Whole-cell proteome of Sporocytophaga myxococcoides in early growth on pectin

Sporocytophaga myxococcoides is a gliding soil bacterium of the Bacteroidetes that degrades crystalline cellulose by direct contact with its substrate, without cellulosomes. In this study pectin served as a carbon source that contains no glucose-based polymer, as a comparison for growth on filter paper. Cells were harvested after about six days of liquid culture on pectin, and the pellet was lysed in SDS to extract total cellular protein.

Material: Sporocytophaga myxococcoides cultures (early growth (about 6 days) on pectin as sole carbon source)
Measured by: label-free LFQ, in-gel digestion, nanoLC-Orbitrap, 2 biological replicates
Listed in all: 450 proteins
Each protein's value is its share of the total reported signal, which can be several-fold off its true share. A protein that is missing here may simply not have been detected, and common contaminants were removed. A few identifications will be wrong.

rank	gene	name	share (ppm)	seen in
1	tuf	Elongation factor Tu	59000	2/2
2	atpD	ATP synthase subunit beta	36000	2/2
3	rpoC	DNA-directed RNA polymerase subunit beta'	28000	2/2
4	MYP_505	OmpA-like domain-containing protein	27000	2/2
5	MYP_1068	dTDP-4-dehydrorhamnose reductase	25000	2/2
6	eno	Enolase	24000	2/2
7	MYP_4286	Glyceraldehyde-3-phosphate dehydrogenase	23000	2/2
8	atpA	ATP synthase subunit alpha	21000	2/2
9	MYP_4845	Transcriptional regulator	17000	2/2
10	MYP_2043	Dihydrolipoyllysine-residue succinyltransferase component of 2-oxoglutarate dehydrogenase complex	17000	2/2
11	groEL	Chaperonin GroEL	15000	2/2
12	MYP_937	Gliding motility-like protein	13000	2/2
13	MYP_57	ATP-dependent Clp protease, ATP-binding subunit	12000	2/2
14	rplN	Large ribosomal subunit protein uL14	12000	2/2
15	MYP_39	Aminotransferase	12000	2/2
16	sucC	Succinate--CoA ligase [ADP-forming] subunit beta	12000	2/2
17	mdh	Malate dehydrogenase	11000	2/2
18	MYP_957	Pseudouridine synthase	11000	2/2
19	rpoB	DNA-directed RNA polymerase subunit beta	10000	2/2
20	MYP_3725	Cell envelope biogenesis protein OmpA	10000	2/2
21	MYP_3502	Uncharacterized protein	9700	2/2
22	rpsG	Small ribosomal subunit protein uS7	9700	2/2
23	MYP_552	Glutamine synthetase	9700	2/2
24	MYP_1661	Peptide ABC transporter substrate-binding protein	9300	2/2
25	metK	S-adenosylmethionine synthase	9000	2/2
26	MYP_705	Electron transfer flavoprotein alpha/beta-subunit N-terminal domain-containing protein	8800	2/2
27	rplK	Large ribosomal subunit protein uL11	8600	2/2
28	rplL	Large ribosomal subunit protein bL12	8000	2/2
29	dnaK	Chaperone protein DnaK	7600	2/2
30	MYP_539	Glutamine synthetase	7600	2/2
31	MYP_938	Gliding motility-like protein	7500	2/2
32	rplD	Large ribosomal subunit protein uL4	7500	2/2
33	MYP_2133	30S ribosomal protein S1	7300	2/2
34	MYP_805	Citrate synthase	7200	2/2
35	rpsE	Small ribosomal subunit protein uS5	7200	2/2
36	MYP_1331	Large ribosomal subunit protein uL2	7200	2/2
37	MYP_4440	Outer membrane integrity protein	6600	2/2
38	MYP_1887	Superoxide dismutase	6300	2/2
39	metE	5-methyltetrahydropteroyltriglutamate--homocysteine methyltransferase	6300	2/2
40	ilvC	Ketol-acid reductoisomerase (NADP(+))	6100	2/2
41	ahcY	Adenosylhomocysteinase	5800	1/2
42	infC	Translation initiation factor IF-3	5300	2/2
43	MYP_3551	Tail protein	5200	2/2
44	MYP_1448	succinate dehydrogenase	5000	2/2
45	rho	Transcription termination factor Rho	5000	2/2
46	MYP_4572	Peptidyl-prolyl cis-trans isomerase	5000	2/2
47	rplJ	Large ribosomal subunit protein uL10	4900	2/2
48	rpsB	Small ribosomal subunit protein uS2	4900	2/2
49	MYP_2344	Chromosome segregation ATPase	4900	2/2
50	fumC	Fumarate hydratase class II	4900	2/2
51	rpsC	Small ribosomal subunit protein uS3	4800	2/2
52	pgk	Phosphoglycerate kinase	4700	2/2
53	MYP_4446	Carbamoyl-phosphate synthase large chain	4600	2/2
54	fusA	Elongation factor G	4300	2/2
55	MYP_4459	Periplasmic chaperone PpiD	4200	2/2
56	MYP_2156	cellulase	4200	2/2
57	MYP_504	Pyruvate dehydrogenase subunit beta	4200	2/2
58	rpsJ	Small ribosomal subunit protein uS10	4100	2/2
59	rplE	Large ribosomal subunit protein uL5	4100	2/2
60	MYP_936	Gliding motility protein	3900	2/2
61	MYP_4245	beta-glucosidase	3900	2/2
62	glyA	Serine hydroxymethyltransferase	3700	2/2
63	rpoA	DNA-directed RNA polymerase subunit alpha	3700	2/2
64	rplQ	Large ribosomal subunit protein bL17	3500	2/2
65	MYP_109	Isocitrate dehydrogenase [NADP]	3500	2/2
66	MYP_1193	Pyruvate carboxylase	3400	2/2
67	rplA	Large ribosomal subunit protein uL1	3400	2/2
68	MYP_260	HTH cro/C1-type domain-containing protein	3400	2/2
69	MYP_3810	Pyruvate kinase	3400	2/2
70	tsf	Elongation factor Ts	3400	2/2
71	MYP_953	Outer membrane peptidoglycan-associated lipoprotein	3400	2/2
72	pfkA	ATP-dependent 6-phosphofructokinase	3300	2/2
73	rpsH	Small ribosomal subunit protein uS8	3300	2/2
74	MYP_3930	Carbamoyl-phosphate-synthetase	3200	1/2
75	MYP_1956	Probable Peroxiredoxin	3200	2/2
76	rpsD	Small ribosomal subunit protein uS4	3100	2/2
77	MYP_1447	Succinate dehydrogenase/fumarate reductase, Fe-S protein subunit	3100	2/2
78	MYP_1442	chorismate mutase	3100	2/2
79	MYP_4241	Uncharacterized protein	3000	2/2
80	rplI	Large ribosomal subunit protein bL9	3000	2/2
81	MYP_147	Nitrate ABC transporter	3000	2/2
82	atpF	ATP synthase subunit b	3000	2/2
83	asd	Aspartate-semialdehyde dehydrogenase	2800	2/2
84	MYP_4752	Molybdopterin oxidoreductase	2800	2/2
85	MYP_4442	Fructose-bisphosphate aldolase	2800	2/2
86	MYP_1970	3-hydroxyacyl-CoA dehydrogenase	2800	2/2
87	clpB	Chaperone protein ClpB	2800	2/2
88	sucD	Succinate--CoA ligase [ADP-forming] subunit alpha	2800	2/2
89	secA	Protein translocase subunit SecA	2700	2/2
90	MYP_603	ABC-type phosphate transporter substrate-binding component	2600	1/2
91	dapB	4-hydroxy-tetrahydrodipicolinate reductase	2600	2/2
92	MYP_962	YicC family protein	2600	2/2
93	MYP_1856	Glutamate synthase [NADPH] large chain	2600	2/2
94	MYP_4667	Acetyltransferase component of pyruvate dehydrogenase complex	2500	2/2
95	MYP_724	D-alanyl-D-alanine carboxypeptidase/D-alanyl-D-alanine-endopeptidase	2500	1/2
96	MYP_2025	AraC family transcriptional regulator	2500	2/2
97	MYP_935	Gliding motility-like protein	2500	2/2
98	pnp	Polyribonucleotide nucleotidyltransferase	2500	2/2
99	MYP_153	Molybdopterin-guanine dinucleotide biosynthesis protein MoaC	2400	2/2
100	rplF	Large ribosomal subunit protein uL6	2400	2/2
101	MYP_4462	ATPase BadF/BadG/BcrA/BcrD type domain-containing protein	2400	2/2
102	trpB	Tryptophan synthase beta chain	2300	2/2
103	rplM	Large ribosomal subunit protein uL13	2300	2/2
104	MYP_74	Outer membrane protein beta-barrel domain-containing protein	2300	2/2
105	MYP_4242	Uncharacterized protein	2300	2/2
106	secD	Multifunctional fusion protein	2200	2/2
107	rpsQ	Small ribosomal subunit protein uS17	2200	2/2
108	MYP_3667	Uncharacterized protein	2200	2/2
109	MYP_2182	Polysaccharide chain length determinant N-terminal domain-containing protein	2100	2/2
110	MYP_3134	YceI family protein	2100	2/2
111	MYP_1857	Glutamate synthase (NADH) small subunit	2100	2/2
112	MYP_4444	fructose-bisphosphate aldolase	2100	2/2
113	MYP_759	Transketolase	2100	2/2
114	rplY	Large ribosomal subunit protein bL25	2000	2/2
115	MYP_4758	CRISPR associated protein Cas6 C-terminal domain-containing protein	2000	2/2
116	nuoD	NADH-quinone oxidoreductase subunit D	2000	2/2
117	MYP_4816	UDP-glucose 6-dehydrogenase	2000	2/2
118	MYP_4764	Aconitate hydratase	1900	2/2
119	MYP_920	Outer membrane efflux protein	1900	2/2
120	MYP_1176	argininosuccinate synthase	1800	2/2
121	MYP_1657	Gliding motility-like protein	1800	1/2
122	MYP_3831	Peptidyl-prolyl cis-trans isomerase	1800	2/2
123	MYP_4815	UDP-glucuronate decarboxylase	1700	2/2
124	rplT	Large ribosomal subunit protein bL20	1700	1/2
125	thrS	Threonine--tRNA ligase	1700	2/2
126	MYP_1836	Acetylornithine deacetylase	1700	2/2
127	MYP_327	Endoglucanase	1700	2/2
128	rplS	Large ribosomal subunit protein bL19	1600	2/2
129	rpsP	Small ribosomal subunit protein bS16	1600	2/2
130	MYP_4176	Tetratricopeptide repeat protein	1600	2/2
131	MYP_921	Cation eflux system protein	1500	2/2
132	MYP_3790	UDP-N-acetylglucosamine acyltransferase	1500	2/2
133	rpsR	Small ribosomal subunit protein bS18	1500	2/2
134	MYP_61	Dihydrolipoyl dehydrogenase	1500	2/2
135	MYP_4244	Uncharacterized protein	1500	2/2
136	pgi	Glucose-6-phosphate isomerase	1500	2/2
137	MYP_977	Nucleotidyltransferase	1500	2/2
138	MYP_19	branched-chain-amino-acid transaminase	1400	2/2
139	MYP_4763	Aconitate hydratase A	1400	2/2
140	leuC	3-isopropylmalate dehydratase large subunit	1400	2/2
141	MYP_1051	Uncharacterized protein	1400	2/2
142	MYP_4929	Deoxyhypusine synthase	1400	2/2
143	MYP_1879	Tetratricopeptide TPR_2 repeat-containing protein	1400	2/2
144	MYP_4029	Uncharacterized protein	1400	2/2
145	rny	Ribonuclease Y	1300	2/2
146	MYP_1570	Mucoidy inhibitor MuiA family protein	1300	2/2
147	MYP_1364	DUF4468 domain-containing protein	1300	2/2
148	MYP_1181	Threonine synthase	1300	2/2
149	rplW	Large ribosomal subunit protein uL23	1300	2/2
150	MYP_2045	Dihydrolipoyl dehydrogenase	1300	2/2
151	MYP_413	TonB-dependent receptor plug	1300	2/2
152	MYP_1972	Acyl-CoA dehydrogenase	1300	1/2
153	rpsO	Small ribosomal subunit protein uS15	1300	2/2
154	MYP_4753	Cytochrome c, mono-and diheme variant	1300	1/2
155	MYP_4452	Uncharacterized protein	1300	2/2
156	MYP_232	Thioredoxin peroxidase	1200	2/2
157	purH	Bifunctional purine biosynthesis protein PurH	1200	2/2
158	MYP_994	Uncharacterized protein	1200	2/2
159	MYP_3686	Dihydrolipoamide acetyltransferase component of pyruvate dehydrogenase complex	1200	2/2
160	MYP_1971	acetyl-CoA C-acyltransferase	1200	1/2
161	leuB	3-isopropylmalate dehydrogenase	1200	2/2
162	infB	Translation initiation factor IF-2	1200	2/2
163	proS	Proline--tRNA ligase	1200	2/2
164	MYP_941	Tetratricopeptide repeat protein	1200	2/2
165	purL	Phosphoribosylformylglycinamidine synthase	1200	2/2
166	MYP_63	UDP-glucose 4-epimerase	1200	2/2
167	MYP_2236	Methionine synthase	1200	2/2
168	MYP_240	Uncharacterized protein	1100	2/2
169	MYP_4828	OmpH family outer membrane protein	1100	1/2
170	MYP_2273	Transporter	1100	2/2
171	rplC	Large ribosomal subunit protein uL3	1100	2/2
172	MYP_4694	8-amino-7-oxononanoate synthase	1100	2/2
173	nusA	Transcription termination/antitermination protein NusA	1100	2/2
174	MYP_4131	Isocitrate dehydrogenase	1100	2/2
175	gyrB	DNA gyrase subunit B	1100	2/2
176	purA	Adenylosuccinate synthetase	1100	1/2
177	MYP_1245	sulfate adenylyltransferase	1100	2/2
178	MYP_4853	Type IX secretion system protein PorV domain-containing protein	1100	2/2
179	gyrA	DNA gyrase subunit A	1100	2/2
180	MYP_4032	TonB family protein	1000	2/2
181	MYP_3077	LmbE family protein	1000	2/2
182	MYP_4833	DUF6089 domain-containing protein	1000	1/2
183	MYP_2255	D-3-phosphoglycerate dehydrogenase	1000	2/2
184	bipA	Large ribosomal subunit assembly factor BipA	1000	1/2
185	rpsM	Small ribosomal subunit protein uS13	1000	1/2
186	pyrH	Uridylate kinase	1000	2/2
187	MYP_760	Glycogen synthase, glycosyltransferase family 3 protein	980	2/2
188	MYP_704	Electron transfer flavoprotein subunit beta	970	1/2
189	MYP_2132	OmpA-like domain-containing protein	970	1/2
190	MYP_1565	Uncharacterized protein	960	2/2
191	rpmC	Large ribosomal subunit protein uL29	950	2/2
192	MYP_3820	Uncharacterized protein	940	1/2
193	gmd	GDP-mannose 4,6-dehydratase	940	2/2
194	MYP_2203	Biotin carboxylase	940	2/2
195	lysS	Lysine--tRNA ligase	920	2/2
196	MYP_4037	2,3,4,5-tetrahydropyridine-2,6-dicarboxylate N-succinyltransferase	920	2/2
197	rpsF	Small ribosomal subunit protein bS6	920	1/2
198	ychF	Ribosome-binding ATPase YchF	910	2/2
199	MYP_1809	2-isopropylmalate synthase	910	2/2
200	MYP_1957	Peroxiredoxin osmC	910	1/2
201	MYP_2300	ADP-glyceromanno-heptose 6-epimerase	910	2/2
202	valS	Valine--tRNA ligase	910	2/2
203	MYP_2694	Peptidase M3	900	1/2
204	MYP_4542	Glycosyltransferase	900	2/2
205	ddl	D-alanine--D-alanine ligase	880	2/2
206	MYP_4326	Phosphosulfolactate synthase	880	2/2
207	MYP_2042	oxoglutarate dehydrogenase (succinyl-transferring)	880	1/2
208	MYP_194	ATP-binding protein	880	2/2
209	aspS	Aspartate--tRNA ligase	870	2/2
210	MYP_925	DUF3575 domain-containing protein	870	1/2
211	MYP_607	Phosphate starvation protein PhoH	860	1/2
212	MYP_1764	Serine--tRNA ligase	860	1/2
213	MYP_148	Alginate export domain-containing protein	820	1/2
214	MYP_1257	Delta-aminolevulinic acid dehydratase	810	2/2
215	hemL	Glutamate-1-semialdehyde 2,1-aminomutase	810	2/2
216	rnr	Ribonuclease R	810	2/2
217	MYP_1179	Bifunctional aspartokinase I/homoserine dehydrogenase I	790	2/2
218	dapA	4-hydroxy-tetrahydrodipicolinate synthase	790	2/2
219	MYP_922	Cation eflux protein	780	2/2
220	rpsS	Small ribosomal subunit protein uS19	780	1/2
221	MYP_4362	Membrane protein LemA	770	1/2
222	hisG	ATP phosphoribosyltransferase	770	2/2
223	MYP_563	Exoglucanase B	770	1/2
224	MYP_3701	Sulfite reductase (NADPH)	770	2/2
225	MYP_3412	DNA-binding protein	760	2/2
226	MYP_2256	phosphoserine transaminase	760	2/2
227	tpiA	Triosephosphate isomerase	750	1/2
228	MYP_1601	Peptidase S8/S53 subtilisin kexin sedolisin	750	2/2
229	MYP_4685	1,4-alpha-glucan branching enzyme	750	2/2
230	gltX	Glutamate--tRNA ligase	750	2/2
231	guaB	Inosine-5'-monophosphate dehydrogenase	740	2/2
232	ftsH	ATP-dependent zinc metalloprotease FtsH	740	2/2
233	guaA	GMP synthase [glutamine-hydrolyzing]	740	2/2
234	mnmE	tRNA modification GTPase MnmE	730	1/2
235	MYP_2705	O-acetylhomoserine sulfhydrylase	720	2/2
236	MYP_3546	Outer membrane protein beta-barrel domain-containing protein	720	1/2
237	MYP_331	Glycosyl hydrolase	700	1/2
238	rplV	Large ribosomal subunit protein uL22	700	2/2
239	MYP_1641	Ribonuclease G	690	2/2
240	MYP_1192	Cystathionine beta-synthase	680	2/2
241	MYP_3807	3-oxoacyl-[acyl-carrier-protein] synthase 2	660	1/2
242	MYP_1642	Outer membrane protein beta-barrel domain-containing protein	660	1/2
243	MYP_1760	peptidylprolyl isomerase	650	1/2
244	murF	UDP-N-acetylmuramoyl-tripeptide--D-alanyl-D-alanine ligase	650	2/2
245	mreB	Cell shape-determining protein MreB	650	2/2
246	MYP_2621	Uncharacterized protein	650	2/2
247	MYP_284	Amidophosphoribosyltransferase	650	1/2
248	MYP_3540	Phosphoenolpyruvate carboxylase	640	2/2
249	MYP_758	Transketolase	630	1/2
250	MYP_60	3-oxoacyl-[acyl-carrier-protein] reductase	630	1/2
251	MYP_622	UDP-N-acetylmuramate:L-alanyl-gamma-D-glutamyl-meso-diaminopimelate ligase	630	2/2
252	MYP_2253	Phosphoglucomutase	610	1/2
253	rplO	Large ribosomal subunit protein uL15	610	1/2
254	MYP_2457	Ragb/susd domain protein	600	1/2
255	MYP_1758	Nucleoside diphosphate kinase	590	2/2
256	MYP_2212	Beta sliding clamp	580	1/2
257	MYP_470	Alpha-glucan phosphorylase	580	1/2
258	hisC	Histidinol-phosphate aminotransferase	570	2/2
259	MYP_934	Bacteroidetes-specific membrane protein	570	1/2
260	MYP_782	Penicillin-binding protein activator LpoB	570	1/2
261	MYP_436	HlyD family multidrug resistance protein	560	2/2
262	MYP_969	Malic enzyme	560	1/2
263	MYP_924	Alpha-2-macroglobulin domain-containing protein	560	2/2
264	aroA	3-phosphoshikimate 1-carboxyvinyltransferase	550	1/2
265	MYP_4813	dTDP-glucose 4,6-dehydratase	540	1/2
266	prs	Ribose-phosphate pyrophosphokinase	520	1/2
267	MYP_2836	Uncharacterized protein	520	2/2
268	MYP_3603	Uncharacterized protein	510	1/2
269	MYP_1315	RNA polymerase sigma-24 factor	510	2/2
270	MYP_1564	DUF5723 domain-containing protein	490	1/2
271	MYP_4811	Glucose-1-phosphate thymidylyltransferase	490	2/2
272	MYP_2456	TonB-denpendent receptor	490	1/2
273	MYP_4697	Uncharacterized protein	490	1/2
274	metZ	O-succinylhomoserine sulfhydrylase	480	1/2
275	MYP_1806	Aldose 1-epimerase	480	1/2
276	pyrG	CTP synthase	470	2/2
277	purK	N5-carboxyaminoimidazole ribonucleotide synthase	460	2/2
278	MYP_3559	Uncharacterized protein	460	2/2
279	ileS	Isoleucine--tRNA ligase	450	1/2
280	metG	Methionine--tRNA ligase	430	1/2
281	MYP_3800	Dipeptidyl-peptidase	430	1/2
282	MYP_4145	Thioredoxin	430	1/2
283	glyQS	Glycine--tRNA ligase	420	1/2
284	MYP_757	Ig-like domain-containing protein	410	1/2
285	MYP_1170	Acetylornithine deacetylase	410	1/2
286	MYP_4747	Cytochrome c oxidase subunit 2	410	2/2
287	pdhA	Pyruvate dehydrogenase E1 component subunit alpha	400	1/2
288	MYP_2334	Chromosome partitioning protein ParA	400	1/2
289	MYP_4968	Endoglucanase	380	1/2
290	MYP_4967	Glycoside hydrolase	380	1/2
291	MYP_4569	ATPase AAA	370	1/2
292	MYP_192	Tryptophan halogenase	370	1/2
293	efp	Elongation factor P	360	1/2
294	MYP_3127	Type 2A encapsulin shell protein SrpI-like domain-containing protein	360	1/2
295	MYP_3562	Uncharacterized protein	360	1/2
296	panC	Pantothenate synthetase	350	1/2
297	rpsU	Small ribosomal subunit protein bS21	350	1/2
298	MYP_1274	non-specific protein-tyrosine kinase	340	1/2
299	MYP_245	OmpA-like domain-containing protein	340	1/2
300	MYP_4704	Outer membrane protein beta-barrel domain-containing protein	340	1/2
301	MYP_2368	PASTA domain-containing protein	340	1/2
302	MYP_4281	LysM repeat-containing protein	330	1/2
303	ffh	Signal recognition particle protein	330	1/2
304	rplU	Large ribosomal subunit protein bL21	330	1/2
305	gatB	Aspartyl/glutamyl-tRNA(Asn/Gln) amidotransferase subunit B	330	1/2
306	MYP_3893	Uncharacterized protein	320	1/2
307	rpsK	Small ribosomal subunit protein uS11	320	1/2
308	hldD	ADP-L-glycero-D-manno-heptose-6-epimerase	320	1/2
309	MYP_1577	Band 7 domain-containing protein	310	2/2
310	topA	DNA topoisomerase 1	310	1/2
311	polA	DNA polymerase I	310	2/2
312	MYP_1552	Glyceraldehyde-3-phosphate dehydrogenase	310	1/2
313	MYP_4748	Quinol:cytochrome C oxidoreductase	300	1/2
314	plsX	Phosphate acyltransferase	290	1/2
315	lon	Lon protease	290	1/2
316	MYP_2252	Uncharacterized protein	290	1/2
317	MYP_804	Prephenate dehydrogenase	290	1/2
318	MYP_3545	Peptidase C14, caspase catalytic subunit p20, putative	290	1/2
319	MYP_4540	mannose-1-phosphate guanylyltransferase	290	1/2
320	MYP_2335	Chromosome partitioning protein ParB	280	2/2
321	MYP_3903	Decarboxylase	280	1/2
322	MYP_933	Uroporphyrinogen-III synthase	280	1/2
323	MYP_2141	Fis family transcriptional regulator	280	1/2
324	rpmD	Large ribosomal subunit protein uL30	280	1/2
325	MYP_2020	Phosphate ABC transporter ATP-binding protein	270	1/2
326	MYP_3522	DNA topoisomerase (ATP-hydrolyzing)	260	1/2
327	MYP_4830	Outer membrane protein assembly factor BamA	260	1/2
328	nusB	Transcription antitermination protein NusB	250	1/2
329	MYP_768	Integral outer membrane protein	250	1/2
330	purC	Phosphoribosylaminoimidazole-succinocarboxamide synthase	250	1/2
331	recA	Protein RecA	250	1/2
332	MYP_2000	SPOR domain-containing protein	240	1/2
333	thiC	Phosphomethylpyrimidine synthase	240	1/2
334	MYP_2342	3-deoxy-8-phosphooctulonate synthase	240	1/2
335	lysA	Diaminopimelate decarboxylase	240	1/2
336	MYP_1258	ornithine aminotransferase	240	1/2
337	thrB	Homoserine kinase	240	1/2
338	MYP_1774	Uncharacterized protein	240	1/2
339	queA	S-adenosylmethionine:tRNA ribosyltransferase-isomerase	240	1/2
340	MYP_34	Aminotransferase	230	1/2
341	MYP_1914	Lipid-binding protein	230	1/2
342	MYP_4004	Aldehyde dehydrogenase	230	1/2
343	MYP_2145	DUF1573 domain-containing protein	220	1/2
344	MYP_1671	DUF4380 domain-containing protein	220	1/2
345	MYP_992	aldehyde dehydrogenase (NAD(+))	220	1/2
346	proC	Pyrroline-5-carboxylate reductase	210	1/2
347	fabH	Beta-ketoacyl-[acyl-carrier-protein] synthase III	210	1/2
348	MYP_1132	L-glutamate gamma-semialdehyde dehydrogenase	210	1/2
349	MYP_1220	Glyceraldehyde-3-phosphate dehydrogenase	210	1/2
350	MYP_4695	Acetyl-CoA carboxylase	200	1/2
351	MYP_4923	Response regulator of the LytR/AlgR family	200	1/2
352	MYP_4079	Uncharacterized protein	200	1/2
353	alaS	Alanine--tRNA ligase	200	1/2
354	MYP_778	Uncharacterized protein	200	1/2
355	MYP_4817	Cyclohexane-1-carbonyl-CoA dehydrogenase	190	1/2
356	gatA	Glutamyl-tRNA(Gln) amidotransferase subunit A	190	1/2
357	frr	Ribosome-recycling factor	190	1/2
358	MYP_984	beta-N-acetylhexosaminidase	190	1/2
359	argF'	N-succinylornithine carbamoyltransferase	190	1/2
360	MYP_2040	Glycosyl transferase family 2	190	1/2
361	MYP_774	N-(5'-phosphoribosyl)anthranilate isomerase	190	1/2
362	MYP_1451	Malonyl CoA-acyl carrier protein transacylase	180	1/2
363	ilvD	Dihydroxy-acid dehydratase	180	1/2
364	gpmI	2,3-bisphosphoglycerate-independent phosphoglycerate mutase	180	1/2
365	ettA	Energy-dependent translational throttle protein EttA	180	1/2
366	MYP_1091	RNA polymerase sigma54 factor	180	1/2
367	MYP_3756	Arylsulfatase	180	1/2
368	MYP_4693	Histone H1	180	1/2
369	asnS	Asparagine--tRNA ligase	180	1/2
370	MYP_3057	Cold-shock DNA-binding domain-containing protein	180	1/2
371	trpA	Tryptophan synthase alpha chain	180	1/2
372	MYP_3075	DUF2911 domain-containing protein	180	1/2
373	MYP_3691	CBM-cenC domain-containing protein	170	1/2
374	MYP_2646	DUF349 domain-containing protein	170	1/2
375	MYP_3999	TonB-dependent receptor plug domain-containing protein	170	1/2
376	MYP_1375	Hemin receptor	170	1/2
377	MYP_4499	MerR family transcriptional regulator	170	1/2
378	MYP_22	ABC transporter permease	170	1/2
379	MYP_3521	Uncharacterized protein	170	1/2
380	MYP_4163	Aminopeptidase N	160	1/2
381	MYP_2338	Signal peptidase I	160	1/2
382	MYP_3796	alanine dehydrogenase	160	1/2
383	aroC	Chorismate synthase	160	1/2
384	MYP_1775	Oxidoreductase	160	1/2
385	atpG	ATP synthase gamma chain	160	1/2
386	clpX	ATP-dependent Clp protease ATP-binding subunit ClpX	150	1/2
387	MYP_571	AB hydrolase-1 domain-containing protein	150	1/2
388	MYP_4195	Enoyl-[acyl-carrier-protein] reductase [NADH]	150	1/2
389	MYP_3389	Dihydroorotase	150	1/2
390	MYP_621	DNA polymerase III subunit epsilon	150	1/2
391	MYP_13	Zinc metalloprotease	150	1/2
392	pyrB	Aspartate carbamoyltransferase	150	1/2
393	MYP_2936	Long-chain-fatty-acid--CoA ligase	140	1/2
394	MYP_3609	Lactate dehydrogenase-like oxidoreductase	140	1/2
395	MYP_1908	Aldo/keto reductase	140	1/2
396	MYP_897	Uncharacterized protein	140	1/2
397	MYP_38	D-alpha,beta-D-heptose 7-phosphate 1-kinase	140	1/2
398	fabZ	Multifunctional fusion protein	140	1/2
399	MYP_3794	Chemotaxis protein CheY	140	1/2
400	MYP_151	Nitrite reductase	140	1/2
401	MYP_2122	Sugar kinase	140	1/2
402	MYP_2436	DUF4136 domain-containing protein	140	1/2
403	MYP_3668	Cation/multidrug efflux pump	130	1/2
404	rpmE2	Large ribosomal subunit protein bL31B	130	2/2
405	prfA	Peptide chain release factor 1	130	1/2
406	MYP_3455	Putative carbohydrate-active enzyme	130	2/2
407	MYP_4570	Peptidyl-prolyl cis-trans isomerase	130	1/2
408	pheT	Phenylalanine--tRNA ligase beta subunit	130	1/2
409	MYP_92	Thioredoxin domain-containing protein	130	1/2
410	MYP_1299	Peptidase S41	120	1/2
411	MYP_4322	non-specific protein-tyrosine kinase	120	1/2
412	MYP_1770	Probable ATP-binding protein YbiT	120	1/2
413	MYP_3030	Peptidase M3A/M3B catalytic domain-containing protein	120	1/2
414	ilvA	L-threonine dehydratase	120	1/2
415	MYP_4389	Lipoprotein	120	1/2
416	MYP_955	Fe-S oxidoreductase, dehydrogenase subunit	120	1/2
417	MYP_558	AAA domain-containing protein	120	1/2
418	MYP_4437	Putative Co/Zn/Cd efflux system membrane fusion protein	120	1/2
419	MYP_1918	Branched-chain amino acid ABC transporter periplasmic protein	110	1/2
420	MYP_2238	Phosphatase GppA	110	1/2
421	MYP_4851	Gingipain domain-containing protein	110	1/2
422	MYP_2495	Lipopolysaccharide biosynthesis protein	110	1/2
423	MYP_4841	AB hydrolase-1 domain-containing protein	110	1/2
424	MYP_1093	Enoyl-CoA hydratase	110	1/2
425	MYP_241	TonB-like protein	110	1/2
426	MYP_3555	Contractile injection system tube protein N-terminal domain-containing protein	100	1/2
427	MYP_4249	Histidine ammonia-lyase	100	1/2
428	def	Peptide deformylase	100	1/2
429	MYP_4265	Beta-ACP synthase	99	1/2
430	MYP_3706	DUF5723 domain-containing protein	99	1/2
431	MYP_4552	Thioredoxin-like protein	98	1/2
432	MYP_1268	Secretion system C-terminal sorting domain-containing protein	94	1/2
433	MYP_911	TIGR01777 family protein	93	1/2
434	smc	Chromosome partition protein Smc	93	1/2
435	MYP_14	LysM domain-containing protein	93	1/2
436	MYP_767	Uncharacterized protein	93	1/2
437	menB	1,4-dihydroxy-2-naphthoyl-CoA synthase	91	1/2
438	MYP_2461	Uncharacterized protein	90	1/2
439	MYP_3206	Mannan endo-1,4-beta-mannosidase	90	1/2
440	MYP_2214	Gliding motility protein	86	1/2
441	MYP_1909	beta-glucosidase	83	1/2
442	rimO	Ribosomal protein uS12 methylthiotransferase RimO	81	1/2
443	MYP_2732	Two component LuxR family transcriptional regulator	78	1/2
444	MYP_2208	Methionyl-tRNA formyltransferase	68	1/2
445	MYP_3586	Collagenase	63	1/2
446	MYP_2127	C-terminal processing peptidase-3	59	1/2
447	MYP_4388	ABC transporter domain-containing protein	57	1/2
448	MYP_4349	Beta-glucanase	56	1/2
449	MYP_1807	Magnesium chelatase subunit ChlI	52	1/2
450	MYP_3932	ABC transporter ATP-binding protein	26	1/2

The most abundant proteins are translation elongation factor Tu, ATP synthase subunits, RNA polymerase, glycolytic enzymes such as enolase and glyceraldehyde-3-phosphate dehydrogenase, GroEL and ribosomal proteins, as expected for a whole-cell extract. An OmpA-like outer membrane protein and gliding motility-like proteins also rank high, consistent with this organism's gliding lifestyle.